**KAT8 (Histone acetyltransferase KAT8) in Homo sapiens (entries 1 to 167 of 335)**

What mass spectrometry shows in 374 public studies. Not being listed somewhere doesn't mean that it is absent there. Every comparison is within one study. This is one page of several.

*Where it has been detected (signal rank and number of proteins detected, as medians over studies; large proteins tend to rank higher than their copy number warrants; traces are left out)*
- prostate  #370 of 720 (1 study)
- NALM-6 cells  #1800 of 8100 (1 study)
- ovarian tumor  #2000 of 8900 (1 study)
- telencephalic organoids  #1700 of 5900 (1 study)
- D283 Med cells  #2200 of 9600 (1 study)
- HMy2.C1R cells  #2300 of 7700 (1 study)
- Flp-In T-REx 293 cells  #2400 of 8300 (1 study)
- neurons  #2100 of 5800 (1 study)
- KBM-7 cells  #2400 of 7500 (1 study)
- Merkel cell carcinoma xenograft tumor (Homo sapiens with Mus musculus)  #3000 of 11000 (1 study)
- K029A cells  #2400 of 6600 (1 study)
- double-positive cells  #2200 of 5800 (1 study)
- Caco-2 cells  #2500 of 7100 (2 studies, 1400 to 3600)
- neuroblastoma cells  #1900 of 3800 (1 study)
- frontal lobe  #1700 of 3000 (1 study)
- embryoid bodies  #2700 of 7200 (1 study)
- T2 cells  #2200 of 4700 (1 study)
- Panc 10.05 cells  #2300 of 5500 (1 study)
- iPSC-derived neuronal cells  #2800 of 7600 (1 study)
- T-ALL cells  #2800 of 7500 (1 study)
- naive T cells  #2400 of 5400 (1 study)
- 1BR3-hTERT cells  #2800 of 7400 (1 study)
- ovarian clear cell carcinoma cells  #2600 of 6100 (1 study)
- iPSC-derived cardiomyocytes  #2600 of 6200 (3 studies, 1500 to 4000)
- memory T cells  #2500 of 5500 (1 study)
- embryonic stem cells  #3000 of 8100 (4 studies, 2200 to 3800)
- Flp-In 293 cells  #2900 of 7700 (1 study)
- SEM cells  #3000 of 8100 (1 study)
- LS180 cells  #3500 of 11000 (1 study)
- renal proximal tubular epithelial cells (Homo sapiens with BK polyomavirus)  #2900 of 7500 (1 study)
- U1 cells (Homo sapiens with Human immunodeficiency virus 1)  #2800 of 6400 (1 study)
- renal proximal tubular epithelial cells  #3000 of 7500 (1 study)
- urothelial cells (Homo sapiens with BK polyomavirus)  #3000 of 7500 (1 study)
- mobilized peripheral blood CD34+ cells  #3200 of 8300 (1 study)
- CD34+ hematopoietic stem/progenitor cells  #2900 of 7000 (1 study)
- neural progenitor cells  #3000 of 7300 (3 studies, 2200 to 3400)
- U937 cells  #2700 of 5800 (5 studies, 1500 to 3500)
- TEX cells  #3000 of 6800 (1 study)
- MOLT-4 cells  #2700 of 5600 (2 studies, 2300 to 3200)
- urothelial cells  #3200 of 7500 (1 study)
- HCT-15 cells  #2800 of 5900 (2 studies, 2400 to 3300)
- NLF cells  #2200 of 3600 (1 study)
- monocytes  #2300 of 3900 (1 study)
- iPSC-derived neurons  #3000 of 6100 (2 studies, 2600 to 3300)
- K562 cells  #3100 of 6900 (16 studies, middle half 2500 to 4200)
- iPSC-derived neural cells  #3400 of 8300 (1 study)
- glioblastoma cells  #3200 of 7200 (1 study)
- colorectal cancer organoids  #3000 of 6300 (2 studies, 2900 to 3200)
- MCF7 and T47D cells  #3300 of 7400 (1 study)
- cerebral organoids  #3200 of 6800 (4 studies, 2800 to 3700)
- 22Rv1 cells  #3300 of 7300 (1 study)
- Calu-3 cells (Homo sapiens with Severe acute respiratory syndrome coronavirus 2)  #3300 of 7400 (3 studies, 2800 to 3900)
- iPSC-derived midbrain progenitor cells  #3200 of 6700 (1 study)
- leukemic stem/progenitor cells  #3400 of 7800 (1 study)
- Ramos cells  #3200 of 6700 (2 studies, 2400 to 4100)
- RS4;11 cells  #3000 of 5800 (1 study)
- colorectal adenoma  #2800 of 5200 (2 studies, 2500 to 3200)
- Hep3B2.1-7 cells  #3200 of 6600 (1 study)
- OCI-Ly1 cells  #3500 of 7900 (1 study)
- LS174T cells  #3100 of 6000 (1 study)
- neural stem cells  #3600 of 8400 (2 studies, 3400 to 3900)
- HaCaT cells (Homo sapiens with Human alphaherpesvirus 1)  #3000 of 5800 (1 study)
- T-REx-293 cells  #3800 of 8900 (1 study)
- TIG-3 cells  #3300 of 6700 (1 study)
- Calu-3 cells  #3400 of 7400 (2 studies, 2900 to 4000)
- A549 cells (Homo sapiens with Influenza A virus)  #3800 of 8800 (2 studies, 2000 to 5500)
- gastric cancer cell lines  #3500 of 7500 (1 study)
- MM.1S cells  #3400 of 7000 (3 studies, 3300 to 4100)
- MAST109 cells  #3700 of 8700 (1 study)
- SET-2 cells  #3100 of 5900 (1 study)
- T cells  #2900 of 5400 (1 study)
- A673 cells  #3200 of 6300 (1 study)
- NB4 cells  #3100 of 6000 (1 study)
- SNU-423 cells  #3300 of 6600 (1 study)
- HAP1 cells  #3500 of 7200 (8 studies, middle half 2700 to 4300)
- tonsil  #2900 of 5000 (1 study)
- MIA PaCa-2 cells  #3200 of 6100 (3 studies, 2400 to 4500)
- GP2d cells  #3200 of 6200 (1 study)
- stem cell-derived cerebral organoids  #3100 of 5600 (1 study)
- Jurkat cells  #3400 of 6800 (9 studies, middle half 2500 to 4200)
- ML-2 cells  #3100 of 5800 (1 study)
- SW1990 cells  #3500 of 7000 (1 study)
- KG-1a cells  #3200 of 6000 (1 study)
- LM2 cells  #3600 of 7400 (1 study)
- N/TERT-1 keratinocytes  #3400 of 6900 (1 study)
- MDA-MB-468 cells  #4300 of 11000 (1 study)
- Hs 578T cells  #3100 of 5500 (1 study)
- cancer cell lines  #3500 of 6900 (2 studies, 2900 to 4000)
- bone marrow plasma cells  #2600 of 3900 (1 study)
- HL-60 cells  #3200 of 5700 (3 studies, 2000 to 3300)
- AsPC-1 cells  #3400 of 6700 (1 study)
- 1321N1 cells  #4400 of 11000 (1 study)
- THP-1 cells  #3300 of 6100 (8 studies, middle half 2900 to 3800)
- DLD-1 cells  #3700 of 7800 (4 studies, 1700 to 5500)
- KM12 cells  #3200 of 5500 (2 studies, 2300 to 4000)
- foreskin fibroblasts  #3600 of 7200 (1 study)
- SKM-1 cells  #3300 of 6000 (1 study)
- induced pluripotent stem cells  #3800 of 7800 (12 studies, middle half 3500 to 4200)
- OCI-AML5 cells  #3300 of 5900 (1 study)
- patient-derived glioblastoma cells  #2700 of 4100 (1 study)
- LNCaP AI cells  #3500 of 6700 (1 study)
- SH-SY5Y cells  #3900 of 8000 (10 studies, middle half 3200 to 4100)
- KCNR cells  #4100 of 8700 (1 study)
- UT-7 cells  #3300 of 5900 (1 study)
- NCI-H660 cells  #4200 of 9500 (1 study)
- OCI-AML2 cells  #3200 of 5200 (2 studies, 2700 to 3600)
- giant cell tumor of bone cells  #3700 of 7000 (1 study)
- HK-2 cells (Homo sapiens with Severe acute respiratory syndrome coronavirus 2)  #2900 of 4300 (1 study)
- melanoma cells  #3800 of 7400 (1 study)
- ARPE-19 cells  #4000 of 8300 (1 study)
- SK-N-SH cells (Homo sapiens with Severe acute respiratory syndrome coronavirus 2)  #3000 of 4600 (1 study)
- Mast97 cells  #4100 of 8700 (1 study)
- JJN-3 cells  #4000 of 8400 (1 study)
- Kasumi-1 cells  #3400 of 5900 (1 study)
- LP-1 cells  #4000 of 8100 (1 study)
- KM12L4a cells  #3300 of 5600 (1 study)
- ME-1 cells  #3400 of 5800 (1 study)
- soleus muscle  #3400 of 5800 (1 study)
- HCT116 cells  #3600 of 6700 (15 studies, middle half 3400 to 4100)
- PLB-985 cells  #3400 of 5900 (1 study)
- Caco-2 cells (Homo sapiens with Severe acute respiratory syndrome coronavirus 2)  #3800 of 7400 (1 study)
- MD55A3 cells  #3900 of 7700 (1 study)
- peripheral blood mononuclear cells  #3500 of 6100 (4 studies, 2900 to 4600)
- HepAD38 cells  #3000 of 4400 (1 study)
- cardiac organoids  #3600 of 6600 (1 study)
- HepG2 cells  #3900 of 7700 (13 studies, middle half 3300 to 4200)
- osteosarcoma cells  #3800 of 7100 (1 study)
- PL-21 cells  #3400 of 5700 (1 study)
- HT-1080 cells  #4200 of 8500 (2 studies, 3900 to 4400)
- SKOV3-IP1 cells  #3600 of 6300 (1 study)
- SIG-M5 cells  #3400 of 5800 (1 study)
- SW480 cells  #3700 of 6700 (6 studies, 3400 to 4400)
- BT-20 cells  #4100 of 8100 (1 study)
- SUM159PT cells  #3700 of 6800 (2 studies, 3000 to 4500)
- MV4-11 cells  #3700 of 6700 (4 studies, 1100 to 4200)
- PANC-1 cells  #4200 of 8400 (3 studies, 3100 to 5800)
- EOL-1 cells  #3500 of 5900 (1 study)
- SW620 cells  #3900 of 7300 (2 studies, 3600 to 4200)
- iPSC-derived cardiac cells  #3800 of 6800 (1 study)
- MOLM-13 cells  #4000 of 7600 (2 studies, 3400 to 4500)
- pluripotent stem cells  #3400 of 5600 (1 study)
- A375R cells  #3400 of 5600 (1 study)
- SW1463 cells  #4200 of 8600 (1 study)
- 293T cells  #4000 of 7600 (1 study)
- KG-1 cells  #3600 of 6000 (1 study)
- SCaBER cells  #3400 of 5400 (1 study)
- MM6 cells  #3500 of 5900 (1 study)
- iPSC-derived astrocytes (Homo sapiens with JC polyomavirus)  #4000 of 7600 (1 study)
- A549 cells (Homo sapiens with Simian adenovirus Y25 with Severe acute respiratory syndrome coronavirus 2)  #3700 of 6400 (1 study)
- 293T cells (Homo sapiens with Severe acute respiratory syndrome coronavirus 2)  #4000 of 7600 (1 study)
- CD4+CCR6+ T cells  #3300 of 5000 (1 study)
- SK-MEL-28 cells  #4800 of 11000 (1 study)
- A549 cells  #4100 of 7700 (10 studies, middle half 3400 to 5100)
- vertebra bone marrow  #3400 of 5400 (1 study)
- RPMI-8226 cells  #3700 of 6200 (2 studies, 3400 to 3900)
- CD4+ T cells  #4100 of 7700 (2 studies, 3300 to 4900)
- fibroblasts (Homo sapiens with Human betaherpesvirus 5)  #3900 of 6900 (1 study)
- iPSC-derived retinal pigment epithelium  #4100 of 7600 (1 study)
- OV81.2 cells  #4000 of 7200 (1 study)
- differentiated neural progenitor cells  #3600 of 5900 (1 study)
- DAOY cells  #3900 of 7000 (1 study)
- HPAC cells  #3700 of 6100 (1 study)
- OV231 cells  #4000 of 7200 (1 study)
- patient-derived tumoroids  #3900 of 6600 (1 study)
- lymphoma cell lines  #4500 of 9100 (1 study)
- OPM-2 cells  #4300 of 8100 (1 study)
- lung  #4700 of 9800 (2 studies, 4300 to 5100)